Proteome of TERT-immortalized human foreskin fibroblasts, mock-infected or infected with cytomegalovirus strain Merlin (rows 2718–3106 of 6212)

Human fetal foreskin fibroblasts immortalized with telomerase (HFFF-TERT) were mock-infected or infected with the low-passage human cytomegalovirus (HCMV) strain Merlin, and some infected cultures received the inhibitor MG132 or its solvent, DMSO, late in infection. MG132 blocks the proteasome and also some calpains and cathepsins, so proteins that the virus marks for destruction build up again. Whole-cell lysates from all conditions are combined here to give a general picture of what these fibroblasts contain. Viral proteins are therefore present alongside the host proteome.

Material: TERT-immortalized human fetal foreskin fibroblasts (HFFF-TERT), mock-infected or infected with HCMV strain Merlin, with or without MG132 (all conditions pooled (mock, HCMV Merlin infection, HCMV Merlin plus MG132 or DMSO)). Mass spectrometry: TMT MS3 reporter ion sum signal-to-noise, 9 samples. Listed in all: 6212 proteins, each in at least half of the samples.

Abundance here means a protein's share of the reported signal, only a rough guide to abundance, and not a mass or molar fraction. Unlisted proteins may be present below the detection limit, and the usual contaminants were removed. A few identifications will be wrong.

- NOL9 – Polynucleotide 5'-hydroxyl-kinase NOL9  97 ppm
- TIMM50 – Mitochondrial import inner membrane translocase subunit TIM50  97 ppm
- GPC1 – Glypican-1  97 ppm
- BAIAP2L1 – BAR/IMD domain-containing adapter protein 2-like 1  97 ppm
- SBNO1 – Protein strawberry notch homolog 1  97 ppm
- SH3GL1 – Endophilin-A2  97 ppm
- CAMK2B – Calcium/calmodulin-dependent protein kinase type II subunit beta  97 ppm
- CDC16 – Cell division cycle protein 16 homolog  97 ppm
- ACP1 – Low molecular weight phosphotyrosine protein phosphatase  97 ppm
- INTS9 – Integrator complex subunit 9  97 ppm
- CRYAB – Alpha-crystallin B chain  97 ppm
- TTC27 – Tetratricopeptide repeat protein 27  97 ppm
- ALDH16A1 – Aldehyde dehydrogenase family 16 member A1  97 ppm
- PTPN2 – Tyrosine-protein phosphatase non-receptor type 2  97 ppm
- NELFA – Negative elongation factor A  96 ppm
- RPS15 – Small ribosomal subunit protein uS19  96 ppm
- YTHDC2 – 3'-5' RNA helicase YTHDC2  96 ppm
- TGFBRAP1 – Transforming growth factor-beta receptor-associated protein 1  96 ppm
- ELOC – Elongin-C  96 ppm
- SLU7 – Pre-mRNA-splicing factor SLU7  96 ppm
- MIER1 – Mesoderm induction early response protein 1  96 ppm
- SPRYD4 – SPRY domain-containing protein 4  96 ppm
- ARPC4 – Actin-related protein 2/3 complex subunit 4  96 ppm
- YIPF3 – Protein YIPF3  96 ppm
- ABCC4 – ATP-binding cassette sub-family C member 4  96 ppm
- RAB13 – Ras-related protein Rab-13  96 ppm
- EIF4H – Eukaryotic translation initiation factor 4H  96 ppm
- TSN – Translin  96 ppm
- NDUFB8 – NADH dehydrogenase [ubiquinone] 1 beta subcomplex subunit 8, mitochondrial  96 ppm
- PDE4DIP – Myomegalin  96 ppm
- PIP4K2C – Phosphatidylinositol 5-phosphate 4-kinase type-2 gamma  96 ppm
- AMOTL2 – Angiomotin-like protein 2  96 ppm
- SLC12A2 – Solute carrier family 12 member 2  96 ppm
- TRAPPC4 – Trafficking protein particle complex subunit 4  96 ppm
- AIDA – Axin interactor, dorsalization-associated protein  95 ppm
- PCID2 – PCI domain-containing protein 2  95 ppm
- VRK1 – Serine/threonine-protein kinase VRK1  95 ppm
- MRPL1 – Large ribosomal subunit protein uL1m  95 ppm
- CYB5R2 – NADH-cytochrome b5 reductase 2  95 ppm
- NTPCR – Cancer-related nucleoside-triphosphatase  95 ppm
- TUBG2 – Tubulin gamma-2 chain  95 ppm
- ALAD – Delta-aminolevulinic acid dehydratase  95 ppm
- POGLUT1 – Protein O-glucosyltransferase 1  95 ppm
- FGF2 – Fibroblast growth factor 2  95 ppm
- EOGT – EGF domain-specific O-linked N-acetylglucosamine transferase  95 ppm
- MRPL37 – Large ribosomal subunit protein mL37  95 ppm
- RHOG – Rho-related GTP-binding protein RhoG  95 ppm
- CZIB – CXXC motif containing zinc binding protein  95 ppm
- LEMD2 – LEM domain-containing protein 2  95 ppm
- ZC2HC1A – Zinc finger C2HC domain-containing protein 1A  95 ppm
- KAT7 – Histone acetyltransferase KAT7  95 ppm
- TSFM – Elongation factor Ts, mitochondrial  95 ppm
- TRAPPC12 – Trafficking protein particle complex subunit 12  95 ppm
- BCAP29 – B-cell receptor-associated protein 29  95 ppm
- TAF9 – Transcription initiation factor TFIID subunit 9  95 ppm
- RRP1 – Ribosomal RNA processing protein 1 homolog A  95 ppm
- GRN – Progranulin  95 ppm
- SSR4 – Translocon-associated protein subunit delta  95 ppm
- SMARCAL1 – SWI/SNF-related matrix-associated actin-dependent regulator of chromatin subfamily A-like protein 1  95 ppm
- FKBP2 – Peptidyl-prolyl cis-trans isomerase FKBP2  94 ppm
- THOC7 – THO complex subunit 7  94 ppm
- DYSF – Dysferlin  94 ppm
- SAR1A – Small COPII coat GTPase SAR1A  94 ppm
- PPIG – Peptidyl-prolyl cis-trans isomerase G  94 ppm
- GSTT2 – Glutathione S-transferase theta-2  94 ppm, detected in 6 of 9
- GTF3C3 – General transcription factor 3C polypeptide 3  94 ppm
- CKAP2 – Cytoskeleton-associated protein 2  94 ppm
- NFIC – Nuclear factor 1 C-type  94 ppm
- POLD1 – DNA polymerase delta catalytic subunit  94 ppm
- CD248 – Endosialin  94 ppm
- RCN3 – Reticulocalbin-3  94 ppm
- CYP27A1 – Sterol 26-hydroxylase, mitochondrial  94 ppm
- MIDEAS – Mitotic deacetylase-associated SANT domain protein  94 ppm
- TTC1 – Tetratricopeptide repeat protein 1  94 ppm
- RRP7A – Ribosomal RNA-processing protein 7 homolog A  94 ppm
- SRSF5 – Serine/arginine-rich splicing factor 5  94 ppm
- ENDOD1 – Endonuclease domain-containing 1 protein  94 ppm
- ERGIC3 – Endoplasmic reticulum-Golgi intermediate compartment protein 3  93 ppm
- DCLK2 – Serine/threonine-protein kinase DCLK2  93 ppm
- STAM2 – Signal transducing adapter molecule 2  93 ppm
- HS1BP3 – HCLS1-binding protein 3  93 ppm
- APOL2 – Apolipoprotein L2  93 ppm
- HIP1R – Huntingtin-interacting protein 1-related protein  93 ppm
- EEF1E1 – Eukaryotic translation elongation factor 1 epsilon-1  93 ppm
- SARS2 – Serine--tRNA ligase, mitochondrial  93 ppm
- HMBS – Porphobilinogen deaminase  93 ppm
- ATP11C – Phospholipid-transporting ATPase IG  93 ppm
- TOMM34 – Mitochondrial import receptor subunit TOM34  93 ppm
- FAU – Ubiquitin-like FUBI-ribosomal protein eS30 fusion protein  93 ppm
- RPRD1B – Regulation of nuclear pre-mRNA domain-containing protein 1B  93 ppm
- NPTN – Neuroplastin  93 ppm
- MAVS – Mitochondrial antiviral-signaling protein  93 ppm
- POLR2G – DNA-directed RNA polymerase II subunit RPB7  93 ppm
- NHERF2 – Na(+)/H(+) exchange regulatory cofactor NHE-RF2  93 ppm
- C1QBP – Complement component 1 Q subcomponent-binding protein, mitochondrial  93 ppm
- ABR – Active breakpoint cluster region-related protein  93 ppm
- NDUFB11 – NADH dehydrogenase [ubiquinone] 1 beta subcomplex subunit 11, mitochondrial  93 ppm
- TOP3B – DNA topoisomerase 3-beta-1  93 ppm
- DYNLL1 – Dynein light chain 1, cytoplasmic  93 ppm
- TP53BP2 – Apoptosis-stimulating of p53 protein 2  93 ppm
- PSMD9 – 26S proteasome non-ATPase regulatory subunit 9  93 ppm
- THY1 – Thy-1 membrane glycoprotein  93 ppm
- MXRA8 – Matrix remodeling-associated protein 8  93 ppm
- CSRP2 – Cysteine and glycine-rich protein 2  93 ppm
- NDUFB7 – NADH dehydrogenase [ubiquinone] 1 beta subcomplex subunit 7  93 ppm
- JUNB – Transcription factor JunB  93 ppm
- CTSL – Procathepsin L  92 ppm
- ARHGAP23 – Rho GTPase-activating protein 23  92 ppm
- IFIH1 – Interferon-induced helicase C domain-containing protein 1  92 ppm
- PRKACB – cAMP-dependent protein kinase catalytic subunit beta  92 ppm
- SUZ12 – Polycomb protein SUZ12  92 ppm
- FAM118B – Protein FAM118B  92 ppm
- ALG5 – Dolichyl-phosphate beta-glucosyltransferase  92 ppm
- TFB2M – Dimethyladenosine transferase 2, mitochondrial  92 ppm
- C17orf75 – Protein Njmu-R1  92 ppm
- PLCD1 – 1-phosphatidylinositol 4,5-bisphosphate phosphodiesterase delta-1  92 ppm
- US23 – Protein US23 from Human cytomegalovirus  92 ppm
- EMC4 – ER membrane protein complex subunit 4  92 ppm
- ZPR1 – Zinc finger protein ZPR1  92 ppm
- MED23 – Mediator of RNA polymerase II transcription subunit 23  92 ppm
- HELI – DNA replication helicase from Human cytomegalovirus  92 ppm
- RPS6KA1 – Ribosomal protein S6 kinase alpha-1  92 ppm
- VPS26C – Vacuolar protein sorting-associated protein 26C  92 ppm
- TTC7B – Tetratricopeptide repeat protein 7B  92 ppm
- EHBP1L1 – EH domain-binding protein 1-like protein 1  92 ppm
- OSBPL9 – Oxysterol-binding protein-related protein 9  92 ppm
- ZNF143 – Zinc finger protein 143  91 ppm
- H2AZ1 – Histone H2A.Z  91 ppm
- NCOA7 – Nuclear receptor coactivator 7  91 ppm
- PDCL3 – Phosducin-like protein 3  91 ppm
- STXBP5 – Syntaxin-binding protein 5  91 ppm
- HNRNPH2 – Heterogeneous nuclear ribonucleoprotein H2  91 ppm
- SENP3 – Sentrin-specific protease 3  91 ppm
- ASCC2 – Activating signal cointegrator 1 complex subunit 2  91 ppm
- DUS3L – tRNA-dihydrouridine(47) synthase [NAD(P)(+)]-like  91 ppm
- TOMM40 – Mitochondrial import receptor subunit TOM40 homolog  91 ppm
- CPQ – Carboxypeptidase Q  91 ppm
- TK1 – Thymidine kinase, cytosolic  91 ppm
- RBM34 – RNA-binding protein 34  91 ppm
- PPP4R3A – Serine/threonine-protein phosphatase 4 regulatory subunit 3A  91 ppm
- NXN – Nucleoredoxin  91 ppm
- VCPIP1 – Deubiquitinating protein VCPIP1  91 ppm
- WTAP – Pre-mRNA-splicing regulator WTAP  91 ppm
- RIOK1 – Serine/threonine-protein kinase RIO1  91 ppm
- ZFYVE1 – Zinc finger FYVE domain-containing protein 1  91 ppm
- PRIM2 – DNA primase large subunit  91 ppm
- BRAP – BRCA1-associated protein  91 ppm
- IKBKB – Inhibitor of nuclear factor kappa-B kinase subunit beta  91 ppm
- KIF23 – Kinesin-like protein KIF23  91 ppm
- EXOSC3 – Exosome complex component RRP40  91 ppm
- KCTD10 – BTB/POZ domain-containing adapter for CUL3-mediated RhoA degradation protein 3  91 ppm
- CLU – Clusterin  91 ppm
- ASS1 – Argininosuccinate synthase  91 ppm
- CLCN7 – H(+)/Cl(-) exchange transporter 7  90 ppm
- WASH2P – WAS protein family homolog 2  90 ppm
- CTHRC1 – Collagen triple helix repeat-containing protein 1  90 ppm
- CNPY4 – Protein canopy homolog 4  90 ppm
- FAM120B – Constitutive coactivator of peroxisome proliferator-activated receptor gamma  90 ppm
- CERCAM – Inactive glycosyltransferase 25 family member 3  90 ppm
- CSNK1A1 – Casein kinase I isoform alpha  90 ppm
- FKBP14 – Peptidyl-prolyl cis-trans isomerase FKBP14  90 ppm
- JCAD – Junctional cadherin 5-associated protein  90 ppm
- RAD21 – Double-strand-break repair protein rad21 homolog  90 ppm
- CTDP1 – RNA polymerase II subunit A C-terminal domain phosphatase  90 ppm
- TIGAR – Fructose-2,6-bisphosphatase TIGAR  90 ppm
- KMT2A – Histone-lysine N-methyltransferase 2A  90 ppm
- PLEKHA2 – Pleckstrin homology domain-containing family A member 2  90 ppm
- HERC2 – E3 ubiquitin-protein ligase HERC2  90 ppm
- BROX – BRO1 domain-containing protein BROX  90 ppm
- NDC1 – Nucleoporin NDC1  90 ppm
- COPZ1 – Coatomer subunit zeta-1  90 ppm
- TCF25 – Ribosome quality control complex subunit TCF25  90 ppm
- GEMIN4 – Gem-associated protein 4  90 ppm
- ZNF687 – Zinc finger protein 687  90 ppm
- GTF3C4 – General transcription factor 3C polypeptide 4  90 ppm
- CYRIB – CYFIP-related Rac1 interactor B  90 ppm
- APPL1 – DCC-interacting protein 13-alpha  90 ppm
- DIAPH2 – Protein diaphanous homolog 2  89 ppm
- CBL – E3 ubiquitin-protein ligase CBL  89 ppm
- ARHGEF11 – Rho guanine nucleotide exchange factor 11  89 ppm
- AIMP2 – Aminoacyl tRNA synthase complex-interacting multifunctional protein 2  89 ppm
- OBSL1 – Obscurin-like protein 1  89 ppm
- MARK1 – Serine/threonine-protein kinase MARK1  89 ppm
- TASOR2 – Protein TASOR 2  89 ppm
- MGST1 – Microsomal glutathione S-transferase 1  89 ppm
- NOP16 – Nucleolar protein 16  89 ppm
- NPC2 – NPC intracellular cholesterol transporter 2  89 ppm
- NDUFA4 – Cytochrome c oxidase subunit NDUFA4  89 ppm
- PPP1R8 – Nuclear inhibitor of protein phosphatase 1  89 ppm
- ETHE1 – Persulfide dioxygenase ETHE1, mitochondrial  89 ppm
- LRCH3 – DISP complex protein LRCH3  89 ppm
- ARGLU1 – Arginine and glutamate-rich protein 1  89 ppm
- CERT1 – Ceramide transfer protein  89 ppm
- CCDC25 – Coiled-coil domain-containing protein 25  89 ppm
- UBE2Q1 – Ubiquitin-conjugating enzyme E2 Q1  89 ppm
- SLC25A11 – Mitochondrial 2-oxoglutarate/malate carrier protein  89 ppm
- GNA13 – Guanine nucleotide-binding protein subunit alpha-13  89 ppm
- ZNF512 – Zinc finger protein 512  89 ppm
- ITPRID2 – Protein ITPRID2  89 ppm
- CSTB – Cystatin-B  89 ppm
- FRYL – Protein furry homolog-like  89 ppm
- C1orf50 – Uncharacterized protein C1orf50  88 ppm
- HINT1 – Adenosine 5'-monophosphoramidase HINT1  88 ppm
- MAGOHB – Protein mago nashi homolog 2  88 ppm
- CCDC80 – Coiled-coil domain-containing protein 80  88 ppm
- BCAS2 – Pre-mRNA-splicing factor SPF27  88 ppm
- MAP4K5 – Mitogen-activated protein kinase kinase kinase kinase 5  88 ppm
- EMC2 – ER membrane protein complex subunit 2  88 ppm
- RAB3B – Ras-related protein Rab-3B  88 ppm
- HSBP1 – Heat shock factor-binding protein 1  88 ppm
- KDM5A – Lysine-specific demethylase 5A  88 ppm
- RABEP2 – Rab GTPase-binding effector protein 2  88 ppm
- MKRN2 – E3 ubiquitin-protein ligase makorin-2  88 ppm
- AARS2 – Alanine--tRNA ligase, mitochondrial  88 ppm
- CDK1 – Cyclin-dependent kinase 1  88 ppm
- ABHD12 – Lysophosphatidylserine lipase ABHD12  87 ppm
- FBXO30 – F-box only protein 30  87 ppm
- DYNLL2 – Dynein light chain 2, cytoplasmic  87 ppm
- RBMS2 – RNA-binding motif, single-stranded-interacting protein 2  87 ppm
- HEATR5A – HEAT repeat-containing protein 5A  87 ppm
- SDCBP – Syntenin-1  87 ppm
- TNS2 – Tensin-2  87 ppm
- COLEC12 – Collectin-12  87 ppm
- SPECC1 – Cytospin-B  87 ppm
- MPHOSPH10 – U3 small nucleolar ribonucleoprotein protein MPP10  87 ppm
- USP32 – Ubiquitin carboxyl-terminal hydrolase 32  87 ppm
- PRCC – Proline-rich protein PRCC  87 ppm
- CROCC – Rootletin  87 ppm
- GFPT2 – Glutamine--fructose-6-phosphate aminotransferase [isomerizing] 2  87 ppm
- CHCHD2 – Coiled-coil-helix-coiled-coil-helix domain-containing protein 2  87 ppm
- ATM – Serine-protein kinase ATM  87 ppm
- GGPS1 – Geranylgeranyl pyrophosphate synthase  87 ppm
- STAU2 – Double-stranded RNA-binding protein Staufen homolog 2  87 ppm
- NDUFS3 – NADH dehydrogenase [ubiquinone] iron-sulfur protein 3, mitochondrial  87 ppm
- XPO4 – Exportin-4  87 ppm
- TIMP3 – Metalloproteinase inhibitor 3  87 ppm
- SUGP1 – SURP and G-patch domain-containing protein 1  87 ppm
- DNAAF10 – Dynein axonemal assembly factor 10  87 ppm
- FNBP4 – Formin-binding protein 4  87 ppm
- NID1 – Nidogen-1  87 ppm
- TINAGL1 – Tubulointerstitial nephritis antigen-like  87 ppm
- NAGA – Alpha-N-acetylgalactosaminidase  87 ppm
- AGO2 – Protein argonaute-2  87 ppm
- CD63 – CD63 antigen  87 ppm
- CHD9 – Chromodomain-helicase-DNA-binding protein 9  87 ppm
- ATP5MJ – ATP synthase F(0) complex subunit j, mitochondrial  87 ppm
- PDCD6 – Programmed cell death protein 6  87 ppm
- KPNA4 – Importin subunit alpha-3  87 ppm
- NT5C2 – Cytosolic purine 5'-nucleotidase  86 ppm
- UL104 – Portal protein from Human cytomegalovirus  86 ppm
- AGO4 – Protein argonaute-4  86 ppm
- GNAQ – Guanine nucleotide-binding protein G(q) subunit alpha  86 ppm
- RAB10 – Ras-related protein Rab-10  86 ppm
- TBL1X – F-box-like/WD repeat-containing protein TBL1X  86 ppm
- NT5DC1 – 5'-nucleotidase domain-containing protein 1  86 ppm
- PPP2R5C – Serine/threonine-protein phosphatase 2A 56 kDa regulatory subunit gamma isoform  86 ppm
- PPP1R2 – Protein phosphatase inhibitor 2  86 ppm
- SEC62 – Translocation protein SEC62  86 ppm
- FAM91A1 – Protein FAM91A1  86 ppm
- SLC38A2 – Sodium-coupled neutral amino acid symporter 2  86 ppm
- CALCOCO1 – Calcium-binding and coiled-coil domain-containing protein 1  86 ppm
- TERF2IP – Telomeric repeat-binding factor 2-interacting protein 1  86 ppm
- MOSPD2 – Motile sperm domain-containing protein 2  86 ppm
- OCIAD2 – OCIA domain-containing protein 2  86 ppm
- MTIF2 – Translation initiation factor IF-2, mitochondrial  86 ppm
- NT5DC2 – 5'-nucleotidase domain-containing protein 2  86 ppm
- HDGFL3 – Hepatoma-derived growth factor-related protein 3  86 ppm
- EMC7 – Endoplasmic reticulum membrane protein complex subunit 7  86 ppm
- LTBP2 – Latent-transforming growth factor beta-binding protein 2  86 ppm
- TBC1D23 – TBC1 domain family member 23  86 ppm
- QRSL1 – Glutamyl-tRNA(Gln) amidotransferase subunit A, mitochondrial  86 ppm
- KIFAP3 – Kinesin-associated protein 3  85 ppm, detected in 6 of 9
- HEATR3 – HEAT repeat-containing protein 3  85 ppm
- NOSIP – Nitric oxide synthase-interacting protein  85 ppm
- PI4KB – Phosphatidylinositol 4-kinase beta  85 ppm
- SFXN1 – Sideroflexin-1  85 ppm
- TRMU – Mitochondrial tRNA-specific 2-thiouridylase 1  85 ppm
- TPBG – Trophoblast glycoprotein  85 ppm
- SLC35B2 – Adenosine 3'-phospho 5'-phosphosulfate transporter 1  85 ppm
- WWTR1 – WW domain-containing transcription regulator protein 1  85 ppm
- TBK1 – Serine/threonine-protein kinase TBK1  85 ppm
- SCYL2 – SCY1-like protein 2  85 ppm
- PPP4R2 – Serine/threonine-protein phosphatase 4 regulatory subunit 2  85 ppm
- DNAJB14 – DnaJ homolog subfamily B member 14  85 ppm
- KRR1 – KRR1 small subunit processome component homolog  85 ppm
- BCL10 – B-cell lymphoma/leukemia 10  85 ppm
- MX2 – Interferon-induced GTP-binding protein Mx2  85 ppm
- RFC2 – Replication factor C subunit 2  85 ppm
- SMARCC1 – SWI/SNF complex subunit SMARCC1  85 ppm
- CHEK2 – Serine/threonine-protein kinase Chk2  85 ppm
- ARHGAP10 – Rho GTPase-activating protein 10  85 ppm
- MRPL24 – Large ribosomal subunit protein uL24m  85 ppm
- GJA1 – Gap junction alpha-1 protein  85 ppm
- AKT1 – RAC-alpha serine/threonine-protein kinase  84 ppm
- MLH1 – DNA mismatch repair protein Mlh1  84 ppm
- BDH2 – Dehydrogenase/reductase SDR family member 6  84 ppm
- CRIM1 – Cysteine-rich motor neuron 1 protein  84 ppm
- IMP3 – U3 small nucleolar ribonucleoprotein protein IMP3  84 ppm
- LLGL1 – Lethal(2) giant larvae protein homolog 1  84 ppm
- CARS2 – Probable cysteine--tRNA ligase, mitochondrial  84 ppm
- ADAM17 – Disintegrin and metalloproteinase domain-containing protein 17  84 ppm
- IRGQ – Immunity-related GTPase family Q protein  84 ppm
- NDUFB10 – NADH dehydrogenase [ubiquinone] 1 beta subcomplex subunit 10  84 ppm
- ZC3H7B – Zinc finger CCCH domain-containing protein 7B  84 ppm
- SRSF3 – Serine/arginine-rich splicing factor 3  84 ppm
- IAH1 – Isoamyl acetate-hydrolyzing esterase 1 homolog  84 ppm
- UBXN4 – UBX domain-containing protein 4  84 ppm
- NAA35 – N-alpha-acetyltransferase 35, NatC auxiliary subunit  84 ppm
- FADS1 – Acyl-CoA (8-3)-desaturase  84 ppm
- MAN2B2 – Epididymis-specific alpha-mannosidase  84 ppm
- SELENOM – Selenoprotein M  84 ppm
- ARAP1 – Arf-GAP with Rho-GAP domain, ANK repeat and PH domain-containing protein 1  84 ppm
- MVD – Diphosphomevalonate decarboxylase  84 ppm
- RAVER1 – Ribonucleoprotein PTB-binding 1  84 ppm
- LAMP2 – Lysosome-associated membrane glycoprotein 2  83 ppm
- ARF6 – ADP-ribosylation factor 6  83 ppm
- FAF2 – FAS-associated factor 2  83 ppm
- XRCC4 – DNA repair protein XRCC4  83 ppm
- TRMT1L – tRNA (guanine(27)-N(2))-dimethyltransferase  83 ppm
- BLTP3B – Bridge-like lipid transfer protein family member 3B  83 ppm
- PRMT3 – Protein arginine N-methyltransferase 3  83 ppm
- STX18 – Syntaxin-18  83 ppm
- BCAT2 – Branched-chain-amino-acid aminotransferase, mitochondrial  83 ppm
- ARF5 – ADP-ribosylation factor 5  83 ppm
- NDUFS4 – NADH dehydrogenase [ubiquinone] iron-sulfur protein 4, mitochondrial  83 ppm
- EIF3K – Eukaryotic translation initiation factor 3 subunit K  83 ppm
- ACSF3 – Malonate--CoA ligase ACSF3, mitochondrial  83 ppm
- ISY1 – Pre-mRNA-splicing factor ISY1 homolog  83 ppm
- EIF4E – Eukaryotic translation initiation factor 4E  83 ppm
- SPTBN4 – Spectrin beta chain, non-erythrocytic 4  83 ppm
- NDRG1 – Protein NDRG1  83 ppm
- CRELD2 – Protein disulfide isomerase CRELD2  83 ppm
- PFDN1 – Prefoldin subunit 1  83 ppm
- MRPS34 – Small ribosomal subunit protein mS34  82 ppm
- TMX2 – Thioredoxin-related transmembrane protein 2  82 ppm
- RELA – Transcription factor p65  82 ppm
- NDUFB5 – NADH dehydrogenase [ubiquinone] 1 beta subcomplex subunit 5, mitochondrial  82 ppm
- PPT1 – Palmitoyl-protein thioesterase 1  82 ppm
- TTC13 – Tetratricopeptide repeat protein 13  82 ppm
- HMMR – Hyaluronan mediated motility receptor  82 ppm
- XXYLT1 – Xyloside xylosyltransferase 1  82 ppm
- CDK9 – Cyclin-dependent kinase 9  82 ppm
- UBLCP1 – Ubiquitin-like domain-containing CTD phosphatase 1  82 ppm
- MPP1 – 55 kDa erythrocyte membrane protein  82 ppm
- GTF3C5 – General transcription factor 3C polypeptide 5  82 ppm
- WASL – Actin nucleation-promoting factor WASL  82 ppm
- GK – Glycerol kinase  82 ppm
- NELFE – Negative elongation factor E  82 ppm
- MRPS18B – Small ribosomal subunit protein mS40  82 ppm
- MOXD1 – DBH-like monooxygenase protein 1  82 ppm
- SPAST – Spastin  82 ppm
- TIPRL – TIP41-like protein  82 ppm
- TXNDC17 – Thioredoxin domain-containing protein 17  82 ppm
- CDK2 – Cyclin-dependent kinase 2  82 ppm
- PTGR1 – Prostaglandin reductase 1  82 ppm
- FAHD2B – Oxaloacetate tautomerase FAHD2B, mitochondrial  82 ppm
- NDUFAF2 – NADH dehydrogenase [ubiquinone] 1 alpha subcomplex assembly factor 2  82 ppm
- RMDN2 – Regulator of microtubule dynamics protein 2  82 ppm
- CDK5RAP2 – CDK5 regulatory subunit-associated protein 2  82 ppm
- PSMD10 – 26S proteasome non-ATPase regulatory subunit 10  82 ppm
- DNPEP – Aspartyl aminopeptidase  82 ppm
- NME7 – Nucleoside diphosphate kinase homolog 7  82 ppm
- SHMT1 – Serine hydroxymethyltransferase, cytosolic  82 ppm
- GMFB – Glia maturation factor beta  82 ppm
- QDPR – Dihydropteridine reductase  82 ppm
- EIF6 – Eukaryotic translation initiation factor 6  82 ppm
- RAB3A – Ras-related protein Rab-3A  81 ppm
- NOP53 – Ribosome biogenesis protein NOP53  81 ppm
- WBP11 – WW domain-binding protein 11  81 ppm
- SMPD4 – Sphingomyelin phosphodiesterase 4  81 ppm
- EPG5 – Ectopic P granules protein 5 homolog  81 ppm
- ABCB7 – Iron-sulfur clusters transporter ABCB7, mitochondrial  81 ppm
- PPM1B – Protein phosphatase 1B  81 ppm
- HEBP1 – Heme-binding protein 1  81 ppm
- CPSF4 – Cleavage and polyadenylation specificity factor subunit 4  81 ppm
- KIFC1 – Kinesin-like protein KIFC1  81 ppm
- MMS19 – MMS19 nucleotide excision repair protein homolog  81 ppm
- NEC2 – Nuclear egress protein 2 from Human cytomegalovirus  81 ppm
- ANKRD13A – Ankyrin repeat domain-containing protein 13A  81 ppm
- LRRC41 – Leucine-rich repeat-containing protein 41  81 ppm
- MTMR9 – Myotubularin-related protein 9  81 ppm
- IFT74 – Intraflagellar transport protein 74 homolog  81 ppm
- UBR2 – E3 ubiquitin-protein ligase UBR2  81 ppm
- WIZ – Protein Wiz  81 ppm
- RPP30 – Ribonuclease P protein subunit p30  81 ppm
- PSPH – Phosphoserine phosphatase  81 ppm
- PANK4 – 4'-phosphopantetheine phosphatase  81 ppm
- KIF15 – Kinesin-like protein KIF15  81 ppm
- BCL2L2 – Bcl-2-like protein 2  81 ppm